**MSL3B MSL complex subunit 3B in Homo sapiens [P0C860]**

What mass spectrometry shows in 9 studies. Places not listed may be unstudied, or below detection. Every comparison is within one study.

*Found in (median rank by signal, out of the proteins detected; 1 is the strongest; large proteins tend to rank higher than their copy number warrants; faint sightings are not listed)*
T-ALL cells; no. 4600 of 7500 (1 study)

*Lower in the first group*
human Calu-3 cells | SARS-CoV-2 infection (24 h) vs mock | 1.4x (n=3)
cultured human cells | covalent PIN1 inhibitor CL41 vs DMSO | 1.4x (n=2)
human JMSU1 bladder cancer cells | erdafitinib-resistant vs parental | 1.8x (n=3)
human NCI-H929 multiple myeloma cells | KANSL2 overexpression vs empty-vector control | 1.3x (n=4)

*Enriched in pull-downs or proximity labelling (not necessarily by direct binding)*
anti-HA pull-downs from human cultured cells arrested in mitosis with nocodazole and treated with BI-2536 | PLK1-3HA pull-down vs control pull-down | 6.8x (n=6)
anti-HA pull-downs from human HEK293F cells transfected with MOF constructs | MOF WT pull-down vs empty vector | quantified only in MOF WT (n=3)

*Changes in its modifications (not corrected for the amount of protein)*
S201 phosphorylation (P0C860): human PANC-1 pancreatic carcinoma cells | vvDD-IL2 vaccinia virus infection vs mock | 1.3x lower (n=4)
S201 phosphorylation (P0C860): human pluripotent stem cells differentiating into cerebral organoids | 4 days vs 0 min of differentiation | 1.5x lower (n=4)
S201 phosphorylation (P0C860): human pluripotent stem cells differentiating into cerebral organoids | 8 days vs 0 min of differentiation | 1.7x lower (n=4)